HBA2 – Hemoglobin subunit alpha, Homo sapiens [G3V1N2]

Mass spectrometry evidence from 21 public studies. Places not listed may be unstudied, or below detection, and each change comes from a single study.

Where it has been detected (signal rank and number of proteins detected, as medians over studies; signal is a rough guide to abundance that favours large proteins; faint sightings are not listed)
carotid artery; #6 of 370 (1 study)
intervertebral disc; #13 of 1400 (1 study)
mitral valve; #11 of 780 (1 study)
intervertebral disc (Homo sapiens with Mycobacterium tuberculosis); #17 of 1400 (1 study)
thrombus; #24 of 2300 (1 study)
retina; #30 of 2100 (1 study)
blood; #93 of 580 (1 study)
uterine fluid; #200 of 2400 (1 study)
skeletal muscle interstitial fluid; #140 of 380 (1 study)
municipal wastewater influent (microbial community with Homo sapiens); #1200 of 9000 (1 study)
bronchoalveolar lavage fluid (Homo sapiens with Severe acute respiratory syndrome coronavirus 2); #440 of 720 (1 study)
dorsolateral prefrontal cortex; #1000 of 2800 (1 study)
subcutaneous adipose tissue; #1300 of 3900 (1 study)
colorectal adenoma; #1600 of 5200 (2 studies, 7 to 3100)
cerebellar cortex; #950 of 1500 (1 study)
meninges; #1500 of 2400 (1 study)
bone marrow plasma cells; #3500 of 5900 (1 study)
white matter; #3900 of 6900 (1 study)
liver sinusoidal endothelial cells; #4200 of 6800 (1 study)
hepatic stellate cells; #4200 of 6400 (1 study)

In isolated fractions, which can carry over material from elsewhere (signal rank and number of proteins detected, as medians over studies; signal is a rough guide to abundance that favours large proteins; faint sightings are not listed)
HepG2 cells, culture medium; #280 of 1100 (1 study)

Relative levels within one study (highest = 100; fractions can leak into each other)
white adipose tissue 100, stromal vascular fraction 70